Title: CCN family member 1 (Ccn1), Mus musculus [P18406]

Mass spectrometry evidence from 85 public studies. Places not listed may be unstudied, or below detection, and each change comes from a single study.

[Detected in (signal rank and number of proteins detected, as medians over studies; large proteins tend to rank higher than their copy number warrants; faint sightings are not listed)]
  lung fibroblasts  #260 of 7100 (1 study)
  podocytes  #270 of 7400 (1 study)
  mIMCD3 cells  #440 of 5400 (1 study)
  tenocytes  #480 of 6200 (1 study)
  pulmonary artery smooth muscle cells  #570 of 2200 (1 study)
  embryonic fibroblasts  #1300 of 6400 (19 studies, middle half 810 to 1800)
  cortical astrocytes  #1500 of 6500 (1 study)
  CLU177 cells  #1300 of 4100 (1 study)
  pancreatic cancer organoids  #1500 of 5100 (1 study)
  lung tumor-derived cells  #930 of 1800 (1 study)
  NCU10K cells  #1300 of 3600 (1 study)
  MPC3 cells  #1300 of 2500 (1 study)
  spinal cord neural stem cells  #2000 of 5400 (1 study)
  hepatocytes  #2400 of 7100 (2 studies, 780 to 3900)
  saliva  #1400 of 2200 (1 study)
  small cell lung cancer cells  #2300 of 5700 (1 study)
  kidney medullary cells  #2100 of 4200 (1 study)
  mammary tumor cells  #1600 of 2700 (1 study)
  NIH-3T3 cells  #2600 of 6800 (3 studies, 2400 to 2800)
  cultured microglia  #2900 of 7000 (1 study)
  cortical neurons  #3200 of 8600 (1 study)
  colon epithelial cells  #2700 of 6200 (2 studies, 1000 to 4300)
  LLC cells  #2600 of 5500 (1 study)
  C2C12 cells  #2800 of 6100 (2 studies)
  pericytes  #2600 of 5000 (1 study)
  B16 cells  #2900 of 5600 (1 study)
  E0771 cells  #3200 of 6000 (1 study)
  fibroblasts  #3800 of 7900 (1 study)
  cancer-associated fibroblasts  #3200 of 5500 (1 study)
  muscle stem cells  #3900 of 6900 (1 study)
  iKras PDAC cells  #3500 of 5100 (1 study)
  MEF cells  #3600 of 5100 (1 study)
  LM3 cells  #3800 of 5800 (1 study)
  pancreatic cancer cells  #4400 of 7100 (1 study)
  thoracic aorta  #5200 of 7900 (1 study)

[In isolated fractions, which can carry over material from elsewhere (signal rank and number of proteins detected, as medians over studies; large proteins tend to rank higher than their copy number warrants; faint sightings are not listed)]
  dermal fibroblasts, extracellular matrix  #5 of 250 (1 study)
  pancreatic ductal adenocarcinoma cells, integrin adhesion complexes  #21 of 420 (1 study)
  heart, amyloid fibrils  #32 of 310 (1 study)
  brain endothelial cells, culture medium  #210 of 2000 (1 study)
  9091 pancreatic cancer cells, culture medium  #500 of 2700 (1 study)
  primary hepatocytes, culture medium  #510 of 2900 (1 study)
  hepatic stellate cells, cytosol  #580 of 3100 (1 study)
  MC3T3-E1 cells, matrix vesicles  #470 of 1600 (1 study)
  pancreatic cancer cells, culture medium  #660 of 2800 (1 study)
  cancer-associated fibroblasts, culture medium  #770 of 3400 (1 study)

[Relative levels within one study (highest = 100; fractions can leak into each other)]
  cultured microglia 100
  fractions of 4T1 cells: small extracellular vesicles 100, motile vesicles 95, blebbisomes 40, 2800 g pellet 11, down to large extracellular vesicles 7

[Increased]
  10 uM H2O2 for 0.5 h vs untreated, in mouse 661W photoreceptor-derived cells: 2.4× (n=3)
  insulin (10 nM, 6 h) vs untreated, in conditioned serum-free medium of differentiated C2C12 myotubes: 3.2× (n=5)
  wild-type C. rodentium-attached cells (6 dpi) vs uninfected, in EpCAM+ colonic epithelial cells sorted from distal colon of C57BL/6 mice: 8.2× (n=3)
  CRM12 C. rodentium-attached cells (6 dpi) vs uninfected, in EpCAM+ colonic epithelial cells sorted from distal colon of C57BL/6 mice: 7.4× (n=3)
  C. rodentium-attached vs non-attached cells, wild-type infection at 6 dpi, in EpCAM+ colonic epithelial cells sorted from distal colon of C57BL/6 mice: 3.9× (n=3)
  C. rodentium-attached vs non-attached cells, CRM12 infection at 6 dpi, in EpCAM+ colonic epithelial cells sorted from distal colon of C57BL/6 mice: 3.2× (n=3)
  Adam15 knockout vs wild type, in serum-free conditioned medium of mouse CT26 colon carcinoma cells: 1.9× (n=3)
  ZNG1 mutant vs wild type, both with Beng50, in cultured mouse cells with mutant ZNG1 vs cultured mouse cells with wild-type ZNG1: 9.6× (n=4)
  CYLD-deficient vs wild-type, day 3 of reprogramming, in mouse embryonic fibroblasts and early iPSC colonies during reprogramming with Yamanaka factors: 2.5× (n=3)
  nephrin immunization vs PBS control, in isolated glomeruli from kidneys of mice: 4.2× (n=6)
  heterozygous Chchd10 mutant knock-in vs wild type, in heart tissue of mice: 1.9× (n=4)
  6-AN/Cys@ZIF-8 (24 h) vs untreated, in mouse Hepa1-6 hepatoma cells: 3.6× (n=4)
  wild-type Citrobacter rodentium infection vs uninfected, in intestinal epithelial cells isolated from the colon of mice: 16× (n=2)
  ischemia-reperfusion injury vs sham, both on control diet, in kidney of male mice: 3.8× (n=3)
  ischemia-reperfusion injury vs sham, both on methionine-deprived diet, in kidney of male mice: quantified only in IRI Met-deprived (n=3)
  CCl4 vs olive oil control, in liver of male C57BL/6 mice: 3.7× (n=3)
  low arginine vs normal arginine medium, both with DMSO, in mouse MBEC4 brain microvascular endothelial cells: 1.8× (n=3)
  low arginine vs normal arginine medium, both with GCN2iB, in mouse MBEC4 brain microvascular endothelial cells: 2.1× (n=3)
  osmotic stress (sucrose 450 mosm/L, 24 h) vs control medium, both mock transfected, in mouse embryonic fibroblast (MEF) cells: 7.2× (n=5)
  osmotic stress (sucrose 450 mosm/L, 24 h) vs control medium, both Bpgm knockdown, in mouse embryonic fibroblast (MEF) cells: 7.5× (n=5)
  tirapazamine-resistant subline (kept in 5 µM tirapazamine) vs parental line, in mouse MH22a hepatoma cells: 2× (n=3)
  Navitoclax vs vehicle in cerulein-induced acute pancreatitis, in pancreas of mice: quantified only in AP + Navitoclax (n=6)
  smooth muscle-specific LRP1 knockout vs wild type, in superior mesenteric artery of 14-week-old mice: quantified only in LRP1 knockout (n=4)

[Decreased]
  50 uM H2O2 for 6 h vs untreated, in mouse 661W photoreceptor-derived cells: 1.6× (n=3)
  50 uM H2O2 for 12 h vs untreated, in mouse 661W photoreceptor-derived cells: 1.9× (n=3)
  trametinib plus nintedanib (3 days) vs untreated, in secreted proteins in concentrated culture supernatant of mouse 9091 pancreatic cancer cells: 5.1× (n=3)
  trametinib plus nintedanib (7 days) vs untreated, in secreted proteins in concentrated culture supernatant of mouse 9091 pancreatic cancer cells: 3.8× (n=3)
  day 3 vs day 0 of reprogramming, wild-type, in mouse embryonic fibroblasts and early iPSC colonies during reprogramming with Yamanaka factors: 18× (n=3)
  day 3 vs day 0 of reprogramming, CYLD-deficient, in mouse embryonic fibroblasts and early iPSC colonies during reprogramming with Yamanaka factors: 5.9× (n=3)
  200 nM halofuginone (5 h) vs untreated, in eIF2α S/S cells, in mouse embryonic fibroblasts with wild-type eIF2α (S/S): 1.8× (n=2)
  200 nM halofuginone (5 h) vs untreated, in eIF2α A/A cells, in mouse embryonic fibroblasts with non-phosphorylatable eIF2α (S51A, A/A): 2× (n=2)
  Lonp1 siRNA knockdown (48 h) vs non-targeting siRNA, in immortalized mouse embryonic fibroblasts: 2.8× (n=3)
  Lonp1 siRNA knockdown vs non-targeting siRNA, both in Clpp knockout cells, in immortalized mouse embryonic fibroblasts: 1.8× (n=3)
  catalytic-mutant LSD1 (A540E/K662A) rescue vs Lsd1 knockout, in mouse CCE embryonic stem cells: 2.7× (n=4)
  96 h vs 0 h, in mouse embryonic stem cell-derived gastruloids: quantified only in 0 h (n=3)
  120 h vs 0 h, in mouse embryonic stem cell-derived gastruloids: quantified only in 0 h (n=3)
  medium from Atg7 knockout adipocytes vs medium from wild type adipocytes, both on high-fat diet, in medium conditioned for 24 h by gonadal white adipose tissue adipocytes from high-fat-diet-fed mice: 4.5× (n=4)
  Foxn1 overexpression vs GFP control, both in normoxia, in cultured mouse keratinocytes co-cultured with dermal fibroblasts: 1.6×
  methionine-deprived diet vs control diet, both after ischemia-reperfusion injury, in kidney of male mice: 1.7× (n=3)
  NPLC0393 vs no NPLC0393, both with CCl4, in liver of male C57BL/6 mice: 3.4× (n=3)
  32 °C vs 37 °C, both in 350 mOsm/l medium, in quiescent primary lung fibroblasts from mice, grown to confluence in culture: 1.4× (n=2)
  day 21 vs day 7 of osteogenic differentiation, in matrix vesicles isolated from extracellular matrix of MC3T3-E1 mouse osteoblast cultures: 1.9× (n=3)

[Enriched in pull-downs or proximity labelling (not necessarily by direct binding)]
  LysoTag lysosome IP vs mock IP, wild-type VPS35, in anti-HA pull-downs from immortalized mouse embryonic fibroblasts: 8.7× (n=6)
  LysoTag lysosome IP vs mock IP, in anti-HA pull-downs from homozygous VPS35 D620N knock-in mouse embryonic fibroblasts: 7× (n=6)

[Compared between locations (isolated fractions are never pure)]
  MoVes vs large EVs, in extracellular vesicles from mouse 4T1 breast cancer cells: 11× higher (n=3)